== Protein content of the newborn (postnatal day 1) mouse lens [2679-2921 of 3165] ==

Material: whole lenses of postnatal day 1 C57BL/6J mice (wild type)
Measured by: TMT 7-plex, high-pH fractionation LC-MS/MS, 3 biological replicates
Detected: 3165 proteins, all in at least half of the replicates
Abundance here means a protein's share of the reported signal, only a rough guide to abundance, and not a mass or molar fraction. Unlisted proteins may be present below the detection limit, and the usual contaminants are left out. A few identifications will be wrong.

{"gene": "Ctsf", "protein_name": "Cathepsin F", "abundance (ppm)": 2}
{"gene": "Ndufs4", "protein_name": "NADH dehydrogenase [ubiquinone] iron-sulfur protein 4, mitochondrial", "abundance (ppm)": 2}
{"gene": "Son", "protein_name": "Protein SON", "abundance (ppm)": 2}
{"gene": "Ncbp2", "protein_name": "Nuclear cap-binding protein subunit 2", "abundance (ppm)": 2}
{"gene": "Tomm22", "protein_name": "Mitochondrial import receptor subunit TOM22 homolog", "abundance (ppm)": 2}
{"gene": "Cplx2", "protein_name": "Complexin-2", "abundance (ppm)": 2}
{"gene": "Gga2", "protein_name": "ADP-ribosylation factor-binding protein GGA2", "abundance (ppm)": 2}
{"gene": "Lig1", "protein_name": "DNA ligase 1", "abundance (ppm)": 2}
{"gene": "Kif3b", "protein_name": "Kinesin-like protein KIF3B", "abundance (ppm)": 2}
{"gene": "Inf2", "protein_name": "Inverted formin-2", "abundance (ppm)": 2}
{"gene": "Mcts2/Mcts1", "protein_name": "Malignant T-cell-amplified sequence 2", "abundance (ppm)": 2}
{"gene": "Slirp", "protein_name": "SRA stem-loop-interacting RNA-binding protein, mitochondrial", "abundance (ppm)": 2}
{"gene": "Fech", "protein_name": "Ferrochelatase, mitochondrial", "abundance (ppm)": 2}
{"gene": "Rpap1", "protein_name": "RNA polymerase II-associated protein 1", "abundance (ppm)": 2}
{"gene": "Arhgef12", "protein_name": "Rho guanine nucleotide exchange factor 12", "abundance (ppm)": 2}
{"gene": "Pigt", "protein_name": "GPI-anchor transamidase component PIGT", "abundance (ppm)": 2}
{"gene": "Chm", "protein_name": "Rab proteins geranylgeranyltransferase component A 1", "abundance (ppm)": 1.9}
{"gene": "Gltp", "protein_name": "Glycolipid transfer protein", "abundance (ppm)": 1.9}
{"gene": "Pqbp1", "protein_name": "Polyglutamine-binding protein 1", "abundance (ppm)": 1.9}
{"gene": "Rabac1", "protein_name": "Prenylated Rab acceptor protein 1", "abundance (ppm)": 1.9}
{"gene": "Cyb5r1", "protein_name": "NADH-cytochrome b5 reductase 1", "abundance (ppm)": 1.9}
{"gene": "Prxl2b", "protein_name": "Prostamide/prostaglandin F synthase", "abundance (ppm)": 1.9}
{"gene": "Polr1c", "protein_name": "DNA-directed RNA polymerases I and III subunit RPAC1", "abundance (ppm)": 1.9}
{"gene": "Slc35b2", "protein_name": "Adenosine 3'-phospho 5'-phosphosulfate transporter 1", "abundance (ppm)": 1.9}
{"gene": "Mtx2", "protein_name": "Metaxin-2", "abundance (ppm)": 1.9}
{"gene": "Spta1", "protein_name": "Spectrin alpha chain, erythrocytic 1", "abundance (ppm)": 1.9}
{"gene": "Sin3a", "protein_name": "Paired amphipathic helix protein Sin3a", "abundance (ppm)": 1.9}
{"gene": "Trim32", "protein_name": "E3 ubiquitin-protein ligase TRIM32", "abundance (ppm)": 1.9}
{"gene": "Arhgdib", "protein_name": "Rho GDP-dissociation inhibitor 2", "abundance (ppm)": 1.9}
{"gene": "Bid", "protein_name": "BH3-interacting domain death agonist", "abundance (ppm)": 1.9}
{"gene": "Hpf1", "protein_name": "Histone PARylation factor 1", "abundance (ppm)": 1.9}
{"gene": "Tor1aip2", "protein_name": "Torsin-1A-interacting protein 2", "abundance (ppm)": 1.9}
{"gene": "Mettl1", "protein_name": "tRNA (guanine-N(7)-)-methyltransferase", "abundance (ppm)": 1.9}
{"gene": "Wdr48", "protein_name": "WD repeat-containing protein 48", "abundance (ppm)": 1.9}
{"gene": "Sin3b", "protein_name": "Paired amphipathic helix protein Sin3b", "abundance (ppm)": 1.9}
{"gene": "Znf622", "protein_name": "Cytoplasmic 60S subunit biogenesis factor ZNF622", "abundance (ppm)": 1.9}
{"gene": "Scyl1", "protein_name": "N-terminal kinase-like protein", "abundance (ppm)": 1.9}
{"gene": "Fkbp15", "protein_name": "FK506-binding protein 15", "abundance (ppm)": 1.9}
{"gene": "Apoo", "protein_name": "MICOS complex subunit Mic26", "abundance (ppm)": 1.9}
{"gene": "Sh3pxd2b", "protein_name": "SH3 and PX domain-containing protein 2B", "abundance (ppm)": 1.9}
{"gene": "Synj2bp", "protein_name": "Synaptojanin-2-binding protein", "abundance (ppm)": 1.9}
{"gene": "Sumf1", "protein_name": "Formylglycine-generating enzyme", "abundance (ppm)": 1.9}
{"gene": "Pex39", "protein_name": "Peroxisomal biogenesis factor 39", "abundance (ppm)": 1.9}
{"gene": "Ints9", "protein_name": "Integrator complex subunit 9", "abundance (ppm)": 1.9}
{"gene": "Ndufb4", "protein_name": "NADH dehydrogenase [ubiquinone] 1 beta subcomplex subunit 4", "abundance (ppm)": 1.8}
{"gene": "Mapk8", "protein_name": "Mitogen-activated protein kinase 8", "abundance (ppm)": 1.8}
{"gene": "Ctbs", "protein_name": "Di-N-acetylchitobiase", "abundance (ppm)": 1.8}
{"gene": "Mrto4", "protein_name": "mRNA turnover protein 4 homolog", "abundance (ppm)": 1.8}
{"gene": "Sesn3", "protein_name": "Sestrin-3", "abundance (ppm)": 1.8}
{"gene": "Mcam", "protein_name": "Cell surface glycoprotein MUC18", "abundance (ppm)": 1.8}
{"gene": "Cnot3", "protein_name": "CCR4-NOT transcription complex subunit 3", "abundance (ppm)": 1.8}
{"gene": "Exoc1", "protein_name": "Exocyst complex component 1", "abundance (ppm)": 1.8}
{"gene": "Vti1a", "protein_name": "Vesicle transport through interaction with t-SNAREs homolog 1A", "abundance (ppm)": 1.8}
{"gene": "Oplah", "protein_name": "5-oxoprolinase", "abundance (ppm)": 1.8}
{"gene": "Gphn", "protein_name": "Gephyrin", "abundance (ppm)": 1.8}
{"gene": "Pnpt1", "protein_name": "Polyribonucleotide nucleotidyltransferase 1, mitochondrial", "abundance (ppm)": 1.8}
{"gene": "Heatr5b", "protein_name": "HEAT repeat-containing protein 5B", "abundance (ppm)": 1.8}
{"gene": "Sdf2", "protein_name": "Stromal cell-derived factor 2", "abundance (ppm)": 1.8}
{"gene": "Limch1", "protein_name": "LIM and calponin homology domains-containing protein 1", "abundance (ppm)": 1.8}
{"gene": "Polr2d", "protein_name": "DNA-directed RNA polymerase II subunit RPB4", "abundance (ppm)": 1.8}
{"gene": "Trit1", "protein_name": "tRNA dimethylallyltransferase", "abundance (ppm)": 1.8}
{"gene": "Gtf2e2", "protein_name": "General transcription factor IIE subunit 2", "abundance (ppm)": 1.8}
{"gene": "Hsd17b11", "protein_name": "Estradiol 17-beta-dehydrogenase 11", "abundance (ppm)": 1.8}
{"gene": "Ralgapb", "protein_name": "Ral GTPase-activating protein subunit beta", "abundance (ppm)": 1.8}
{"gene": "Cog4", "protein_name": "Conserved oligomeric Golgi complex subunit 4", "abundance (ppm)": 1.8}
{"gene": "Mrpl3", "protein_name": "Large ribosomal subunit protein uL3m", "abundance (ppm)": 1.8}
{"gene": "Ubr3", "protein_name": "E3 ubiquitin-protein ligase UBR3", "abundance (ppm)": 1.8}
{"gene": "Bloc1s2", "protein_name": "Biogenesis of lysosome-related organelles complex 1 subunit 2", "abundance (ppm)": 1.8}
{"gene": "Anapc1", "protein_name": "Anaphase-promoting complex subunit 1", "abundance (ppm)": 1.8}
{"gene": "Rela", "protein_name": "Transcription factor p65", "abundance (ppm)": 1.8}
{"gene": "Nadk2", "protein_name": "NAD kinase 2, mitochondrial", "abundance (ppm)": 1.8}
{"gene": "Exosc9", "protein_name": "Exosome complex component RRP45", "abundance (ppm)": 1.8}
{"gene": "Cmtr1", "protein_name": "Cap-specific mRNA (nucleoside-2'-O-)-methyltransferase 1", "abundance (ppm)": 1.8}
{"gene": "Ctsc", "protein_name": "Dipeptidyl peptidase 1", "abundance (ppm)": 1.8}
{"gene": "Dip2a/Dip2b", "protein_name": "Disco-interacting protein 2 homolog A", "abundance (ppm)": 1.8}
{"gene": "Rpa3", "protein_name": "Replication protein A 14 kDa subunit", "abundance (ppm)": 1.8}
{"gene": "Reep1", "protein_name": "Receptor expression-enhancing protein 1", "abundance (ppm)": 1.8}
{"gene": "Mrps35", "protein_name": "Small ribosomal subunit protein mS35", "abundance (ppm)": 1.7}
{"gene": "Nfs1", "protein_name": "Cysteine desulfurase", "abundance (ppm)": 1.7}
{"gene": "Ttr", "protein_name": "Transthyretin", "abundance (ppm)": 1.7}
{"gene": "Hat1", "protein_name": "Histone acetyltransferase type B catalytic subunit", "abundance (ppm)": 1.7}
{"gene": "Rras2", "protein_name": "Ras-related protein R-Ras2", "abundance (ppm)": 1.7}
{"gene": "Ccdc50", "protein_name": "Coiled-coil domain-containing protein 50", "abundance (ppm)": 1.7}
{"gene": "Esyt1", "protein_name": "Extended synaptotagmin-1", "abundance (ppm)": 1.7}
{"gene": "Tst", "protein_name": "Thiosulfate sulfurtransferase", "abundance (ppm)": 1.7}
{"gene": "Mrpl39", "protein_name": "Large ribosomal subunit protein mL39", "abundance (ppm)": 1.7}
{"gene": "Vps33b", "protein_name": "Vacuolar protein sorting-associated protein 33B", "abundance (ppm)": 1.7}
{"gene": "Gpd2", "protein_name": "Glycerol-3-phosphate dehydrogenase, mitochondrial", "abundance (ppm)": 1.7}
{"gene": "Atg12", "protein_name": "Ubiquitin-like protein ATG12", "abundance (ppm)": 1.7}
{"gene": "Mmut", "protein_name": "Methylmalonyl-CoA mutase, mitochondrial", "abundance (ppm)": 1.7}
{"gene": "Tmem126a", "protein_name": "Transmembrane protein 126A", "abundance (ppm)": 1.7}
{"gene": "Stn1", "protein_name": "CST complex subunit STN1", "abundance (ppm)": 1.7}
{"gene": "Rbm4", "protein_name": "RNA-binding protein 4", "abundance (ppm)": 1.7}
{"gene": "Rmdn1", "protein_name": "Regulator of microtubule dynamics protein 1", "abundance (ppm)": 1.7}
{"gene": "Samm50", "protein_name": "Sorting and assembly machinery component 50 homolog", "abundance (ppm)": 1.7}
{"gene": "Nme4", "protein_name": "Nucleoside diphosphate kinase, mitochondrial", "abundance (ppm)": 1.7}
{"gene": "Ncdn", "protein_name": "Neurochondrin", "abundance (ppm)": 1.7}
{"gene": "Fth1", "protein_name": "Ferritin heavy chain", "abundance (ppm)": 1.7}
{"gene": "Kct2", "protein_name": "Keratinocyte-associated transmembrane protein 2", "abundance (ppm)": 1.7}
{"gene": "Pkn1", "protein_name": "Serine/threonine-protein kinase N1", "abundance (ppm)": 1.7}
{"gene": "Rab3gap1", "protein_name": "Rab3 GTPase-activating protein catalytic subunit", "abundance (ppm)": 1.7}
{"gene": "Gsr", "protein_name": "Glutathione reductase, mitochondrial", "abundance (ppm)": 1.7}
{"gene": "Mcat", "protein_name": "Malonyl-CoA-acyl carrier protein transacylase, mitochondrial", "abundance (ppm)": 1.7}
{"gene": "Ccdc97", "protein_name": "Coiled-coil domain-containing protein 97", "abundance (ppm)": 1.7}
{"gene": "Mettl13", "protein_name": "eEF1A lysine and N-terminal methyltransferase", "abundance (ppm)": 1.7}
{"gene": "Ikbkg", "protein_name": "NF-kappa-B essential modulator", "abundance (ppm)": 1.7}
{"gene": "Dvl3", "protein_name": "Segment polarity protein dishevelled homolog DVL-3", "abundance (ppm)": 1.7}
{"gene": "Rnf14", "protein_name": "E3 ubiquitin-protein ligase RNF14", "abundance (ppm)": 1.6}
{"gene": "Mrps34", "protein_name": "Small ribosomal subunit protein mS34", "abundance (ppm)": 1.6}
{"gene": "Sqor", "protein_name": "Sulfide:quinone oxidoreductase, mitochondrial", "abundance (ppm)": 1.6}
{"gene": "Ppp4r2", "protein_name": "Serine/threonine-protein phosphatase 4 regulatory subunit 2", "abundance (ppm)": 1.6}
{"gene": "Ube2j1", "protein_name": "Ubiquitin-conjugating enzyme E2 J1", "abundance (ppm)": 1.6}
{"gene": "Stx16", "protein_name": "Syntaxin-16", "abundance (ppm)": 1.6}
{"gene": "Ece1", "protein_name": "Endothelin-converting enzyme 1", "abundance (ppm)": 1.6}
{"gene": "Elp5", "protein_name": "Elongator complex protein 5", "abundance (ppm)": 1.6}
{"gene": "Ppie", "protein_name": "Peptidyl-prolyl cis-trans isomerase E", "abundance (ppm)": 1.6}
{"gene": "Pus7", "protein_name": "Pseudouridylate synthase 7 homolog", "abundance (ppm)": 1.6}
{"gene": "Dnaaf5", "protein_name": "Dynein axonemal assembly factor 5", "abundance (ppm)": 1.6}
{"gene": "Smchd1", "protein_name": "Structural maintenance of chromosomes flexible hinge domain-containing protein 1", "abundance (ppm)": 1.6}
{"gene": "Polr2j", "protein_name": "DNA-directed RNA polymerase II subunit RPB11", "abundance (ppm)": 1.6}
{"gene": "Spag7", "protein_name": "Sperm-associated antigen 7", "abundance (ppm)": 1.6}
{"gene": "Vps50", "protein_name": "Syndetin", "abundance (ppm)": 1.6}
{"gene": "Gstk1", "protein_name": "Glutathione S-transferase kappa 1", "abundance (ppm)": 1.6}
{"gene": "Camk1d", "protein_name": "Calcium/calmodulin-dependent protein kinase type 1D", "abundance (ppm)": 1.6}
{"gene": "Dnajc10", "protein_name": "DnaJ homolog subfamily C member 10", "abundance (ppm)": 1.6}
{"gene": "Ahsa2", "protein_name": "Activator of 90 kDa heat shock protein ATPase homolog 2", "abundance (ppm)": 1.6}
{"gene": "Adam9", "protein_name": "Disintegrin and metalloproteinase domain-containing protein 9", "abundance (ppm)": 1.6}
{"gene": "Lactb2", "protein_name": "Endoribonuclease LACTB2", "abundance (ppm)": 1.6}
{"gene": "Fam91a1", "protein_name": "Protein FAM91A1", "abundance (ppm)": 1.6}
{"gene": "Lemd2", "protein_name": "LEM domain-containing protein 2", "abundance (ppm)": 1.6}
{"gene": "Kif1c", "protein_name": "Kinesin-like protein KIF1C", "abundance (ppm)": 1.6}
{"gene": "Pitpnc1", "protein_name": "Cytoplasmic phosphatidylinositol transfer protein 1", "abundance (ppm)": 1.6}
{"gene": "Myh3", "protein_name": "Myosin-3", "abundance (ppm)": 1.6}
{"gene": "Fgfr3", "protein_name": "Fibroblast growth factor receptor 3", "abundance (ppm)": 1.6}
{"gene": "Emc7", "protein_name": "Endoplasmic reticulum membrane protein complex subunit 7", "abundance (ppm)": 1.6}
{"gene": "Nup35", "protein_name": "Nucleoporin NUP35", "abundance (ppm)": 1.6}
{"gene": "Pggt1b", "protein_name": "Geranylgeranyl transferase type-1 subunit beta", "abundance (ppm)": 1.6}
{"gene": "Prune1", "protein_name": "Exopolyphosphatase PRUNE1", "abundance (ppm)": 1.5}
{"gene": "Exoc8", "protein_name": "Exocyst complex component 8", "abundance (ppm)": 1.5}
{"gene": "Yars2", "protein_name": "Tyrosine--tRNA ligase, mitochondrial", "abundance (ppm)": 1.5}
{"gene": "Snw1", "protein_name": "SNW domain-containing protein 1", "abundance (ppm)": 1.5}
{"gene": "Pi4k2a", "protein_name": "Phosphatidylinositol 4-kinase type 2-alpha", "abundance (ppm)": 1.5}
{"gene": "Bles03", "protein_name": "UPF0696 protein C11orf68 homolog", "abundance (ppm)": 1.5}
{"gene": "Pdpk1", "protein_name": "3-phosphoinositide-dependent protein kinase 1", "abundance (ppm)": 1.5}
{"gene": "Bcar3", "protein_name": "Breast cancer anti-estrogen resistance protein 3 homolog", "abundance (ppm)": 1.5}
{"gene": "Ubxn7", "protein_name": "UBX domain-containing protein 7", "abundance (ppm)": 1.5}
{"gene": "Rp2", "protein_name": "Protein XRP2", "abundance (ppm)": 1.5}
{"gene": "Raver1", "protein_name": "Ribonucleoprotein PTB-binding 1", "abundance (ppm)": 1.5}
{"gene": "Mapk14", "protein_name": "Mitogen-activated protein kinase 14", "abundance (ppm)": 1.5}
{"gene": "Pacs1", "protein_name": "Phosphofurin acidic cluster sorting protein 1", "abundance (ppm)": 1.5}
{"gene": "Abcd3", "protein_name": "ATP-binding cassette sub-family D member 3", "abundance (ppm)": 1.5}
{"gene": "Wdsub1/Kdm5c/Nup98", "protein_name": "WD repeat, SAM and U-box domain-containing protein 1", "abundance (ppm)": 1.5}
{"gene": "Lman2l", "protein_name": "VIP36-like protein", "abundance (ppm)": 1.5}
{"gene": "Lyplal1", "protein_name": "Lysophospholipase-like protein 1", "abundance (ppm)": 1.5}
{"gene": "Stx18", "protein_name": "Syntaxin-18", "abundance (ppm)": 1.5}
{"gene": "Ubl7", "protein_name": "Ubiquitin-like protein 7", "abundance (ppm)": 1.5}
{"gene": "Ctnnal1", "protein_name": "Alpha-catulin", "abundance (ppm)": 1.5}
{"gene": "Mab21l1", "protein_name": "Putative nucleotidyltransferase MAB21L1", "abundance (ppm)": 1.5}
{"gene": "Tra2a", "protein_name": "Transformer-2 protein homolog alpha", "abundance (ppm)": 1.5}
{"gene": "Ppp2r5a", "protein_name": "Serine/threonine-protein phosphatase 2A 56 kDa regulatory subunit alpha isoform", "abundance (ppm)": 1.5}
{"gene": "Rfk", "protein_name": "Riboflavin kinase", "abundance (ppm)": 1.5}
{"gene": "Nop2", "protein_name": "28S rRNA (cytosine-C(5))-methyltransferase", "abundance (ppm)": 1.5}
{"gene": "Mrps27", "protein_name": "Small ribosomal subunit protein mS27", "abundance (ppm)": 1.5}
{"gene": "Tspan14", "protein_name": "Tetraspanin-14", "abundance (ppm)": 1.4}
{"gene": "Emc2", "protein_name": "ER membrane protein complex subunit 2", "abundance (ppm)": 1.4}
{"gene": "Eepd1", "protein_name": "Endonuclease/exonuclease/phosphatase family domain-containing protein 1", "abundance (ppm)": 1.4}
{"gene": "Anxa11", "protein_name": "Annexin A11", "abundance (ppm)": 1.4}
{"gene": "Tbc1d23", "protein_name": "TBC1 domain family member 23", "abundance (ppm)": 1.4}
{"gene": "Dnph1", "protein_name": "5-hydroxymethyl-dUMP N-hydrolase", "abundance (ppm)": 1.4}
{"gene": "Iws1", "protein_name": "Protein IWS1 homolog", "abundance (ppm)": 1.4}
{"gene": "Papss1", "protein_name": "Bifunctional 3'-phosphoadenosine 5'-phosphosulfate synthase 1", "abundance (ppm)": 1.4}
{"gene": "Pdcd2", "protein_name": "Programmed cell death protein 2", "abundance (ppm)": 1.4}
{"gene": "Ppl", "protein_name": "Periplakin", "abundance (ppm)": 1.4}
{"gene": "Pogz", "protein_name": "Pogo transposable element with ZNF domain", "abundance (ppm)": 1.4}
{"gene": "Gnpda2", "protein_name": "Glucosamine-6-phosphate deaminase 2", "abundance (ppm)": 1.4}
{"gene": "Eef1akmt2", "protein_name": "EEF1A lysine methyltransferase 2", "abundance (ppm)": 1.4}
{"gene": "Bag3", "protein_name": "BAG family molecular chaperone regulator 3", "abundance (ppm)": 1.4}
{"gene": "Gng12", "protein_name": "Guanine nucleotide-binding protein G(I)/G(S)/G(O) subunit gamma-12", "abundance (ppm)": 1.4}
{"gene": "Rprd2", "protein_name": "Regulation of nuclear pre-mRNA domain-containing protein 2", "abundance (ppm)": 1.4}
{"gene": "Snap23", "protein_name": "Synaptosomal-associated protein 23", "abundance (ppm)": 1.4}
{"gene": "Ppic", "protein_name": "Peptidyl-prolyl cis-trans isomerase C", "abundance (ppm)": 1.4}
{"gene": "Dennd6a", "protein_name": "Protein DENND6A", "abundance (ppm)": 1.4}
{"gene": "Tatdn1", "protein_name": "Deoxyribonuclease TATDN1", "abundance (ppm)": 1.4}
{"gene": "Bcr/Abr", "protein_name": "Breakpoint cluster region protein", "abundance (ppm)": 1.4}
{"gene": "Rbm15", "protein_name": "RNA-binding protein 15", "abundance (ppm)": 1.4}
{"gene": "Tmod2", "protein_name": "Tropomodulin-2", "abundance (ppm)": 1.4}
{"gene": "Map7d1", "protein_name": "MAP7 domain-containing protein 1", "abundance (ppm)": 1.4}
{"gene": "Trim24", "protein_name": "Transcription intermediary factor 1-alpha", "abundance (ppm)": 1.4}
{"gene": "C2cd2l", "protein_name": "Phospholipid transfer protein C2CD2L", "abundance (ppm)": 1.4}
{"gene": "Ikbkb", "protein_name": "Inhibitor of nuclear factor kappa-B kinase subunit beta", "abundance (ppm)": 1.4}
{"gene": "Prkra", "protein_name": "Interferon-inducible double-stranded RNA-dependent protein kinase activator A", "abundance (ppm)": 1.4}
{"gene": "Macroh2a2", "protein_name": "Core histone macro-H2A.2", "abundance (ppm)": 1.4}
{"gene": "Irf2bpl", "protein_name": "Probable E3 ubiquitin-protein ligase IRF2BPL", "abundance (ppm)": 1.4}
{"gene": "Trappc11", "protein_name": "Trafficking protein particle complex subunit 11", "abundance (ppm)": 1.4}
{"gene": "Vps51", "protein_name": "Vacuolar protein sorting-associated protein 51 homolog", "abundance (ppm)": 1.4}
{"gene": "Ccdc6", "protein_name": "Coiled-coil domain-containing protein 6", "abundance (ppm)": 1.4}
{"gene": "Agpat1", "protein_name": "1-acyl-sn-glycerol-3-phosphate acyltransferase alpha", "abundance (ppm)": 1.3}
{"gene": "Arhgef2", "protein_name": "Rho guanine nucleotide exchange factor 2", "abundance (ppm)": 1.3}
{"gene": "Rars2", "protein_name": "Probable arginine--tRNA ligase, mitochondrial", "abundance (ppm)": 1.3}
{"gene": "Ctc1", "protein_name": "CST complex subunit CTC1", "abundance (ppm)": 1.3}
{"gene": "Nubp2", "protein_name": "Cytosolic Fe-S cluster assembly factor NUBP2", "abundance (ppm)": 1.3}
{"gene": "Heatr3", "protein_name": "HEAT repeat-containing protein 3", "abundance (ppm)": 1.3}
{"gene": "Trip13", "protein_name": "Pachytene checkpoint protein 2 homolog", "abundance (ppm)": 1.3}
{"gene": "Dap3", "protein_name": "Small ribosomal subunit protein mS29", "abundance (ppm)": 1.3}
{"gene": "Phax", "protein_name": "Phosphorylated adapter RNA export protein", "abundance (ppm)": 1.3}
{"gene": "Tsr1", "protein_name": "Pre-rRNA-processing protein TSR1 homolog", "abundance (ppm)": 1.3}
{"gene": "Cdkn1b", "protein_name": "Cyclin-dependent kinase inhibitor 1B", "abundance (ppm)": 1.3}
{"gene": "Vipas39", "protein_name": "Spermatogenesis-defective protein 39 homolog", "abundance (ppm)": 1.3}
{"gene": "Stfa1", "protein_name": "Stefin-1", "abundance (ppm)": 1.3}
{"gene": "Bcas3", "protein_name": "BCAS3 microtubule associated cell migration factor", "abundance (ppm)": 1.3}
{"gene": "Nup88", "protein_name": "Nuclear pore complex protein Nup88", "abundance (ppm)": 1.3}
{"gene": "Rnf20", "protein_name": "E3 ubiquitin-protein ligase BRE1A", "abundance (ppm)": 1.3}
{"gene": "Dis3", "protein_name": "Exosome complex exonuclease RRP44", "abundance (ppm)": 1.3}
{"gene": "Txn2", "protein_name": "Thioredoxin, mitochondrial", "abundance (ppm)": 1.3}
{"gene": "Kcmf1", "protein_name": "E3 ubiquitin-protein ligase KCMF1", "abundance (ppm)": 1.3}
{"gene": "Parg", "protein_name": "Poly(ADP-ribose) glycohydrolase", "abundance (ppm)": 1.3}
{"gene": "Ccdc93", "protein_name": "Coiled-coil domain-containing protein 93", "abundance (ppm)": 1.3}
{"gene": "Cds2", "protein_name": "Phosphatidate cytidylyltransferase 2", "abundance (ppm)": 1.3}
{"gene": "Slc25a24", "protein_name": "Mitochondrial adenyl nucleotide antiporter SLC25A24", "abundance (ppm)": 1.3}
{"gene": "Sh3bgrl2", "protein_name": "SH3 domain-binding glutamic acid-rich-like protein 2", "abundance (ppm)": 1.3}
{"gene": "Chmp7", "protein_name": "Charged multivesicular body protein 7", "abundance (ppm)": 1.3}
{"gene": "Ampd2", "protein_name": "AMP deaminase 2", "abundance (ppm)": 1.3}
{"gene": "Grb10", "protein_name": "Growth factor receptor-bound protein 10", "abundance (ppm)": 1.3}
{"gene": "Exosc5", "protein_name": "Exosome complex component RRP46", "abundance (ppm)": 1.2}
{"gene": "Atp2b1", "protein_name": "Plasma membrane calcium-transporting ATPase 1", "abundance (ppm)": 1.2}
{"gene": "Commd4", "protein_name": "COMM domain-containing protein 4", "abundance (ppm)": 1.2}
{"gene": "Kctd10", "protein_name": "BTB/POZ domain-containing adapter for CUL3-mediated RhoA degradation protein 3", "abundance (ppm)": 1.2}
{"gene": "Afg2a", "protein_name": "ATPase family gene 2 protein homolog A", "abundance (ppm)": 1.2}
{"gene": "Nup188", "protein_name": "Nucleoporin NUP188", "abundance (ppm)": 1.2}
{"gene": "Wbp11", "protein_name": "WW domain-binding protein 11", "abundance (ppm)": 1.2}
{"gene": "Coq9", "protein_name": "Ubiquinone biosynthesis protein COQ9, mitochondrial", "abundance (ppm)": 1.2}
{"gene": "Pip4k2b", "protein_name": "Phosphatidylinositol 5-phosphate 4-kinase type-2 beta", "abundance (ppm)": 1.2}
{"gene": "Nmd3", "protein_name": "60S ribosomal export protein NMD3", "abundance (ppm)": 1.2}
{"gene": "Ddr1", "protein_name": "Epithelial discoidin domain-containing receptor 1", "abundance (ppm)": 1.2}
{"gene": "Exosc10", "protein_name": "Exosome complex component 10", "abundance (ppm)": 1.2}
{"gene": "Galnt7", "protein_name": "N-acetylgalactosaminyltransferase 7", "abundance (ppm)": 1.2}
{"gene": "Slc4a1", "protein_name": "Band 3 anion transport protein", "abundance (ppm)": 1.2}
{"gene": "Mrpl44", "protein_name": "Large ribosomal subunit protein mL44", "abundance (ppm)": 1.2}
{"gene": "Atp1b1", "protein_name": "Sodium/potassium-transporting ATPase subunit beta-1", "abundance (ppm)": 1.2}
{"gene": "Cep170", "protein_name": "Centrosomal protein of 170 kDa", "abundance (ppm)": 1.2}
{"gene": "Elac2", "protein_name": "Zinc phosphodiesterase ELAC protein 2", "abundance (ppm)": 1.2}
{"gene": "Ube4a", "protein_name": "Ubiquitin conjugation factor E4 A", "abundance (ppm)": 1.2}
{"gene": "Tmem43", "protein_name": "Transmembrane protein 43", "abundance (ppm)": 1.2}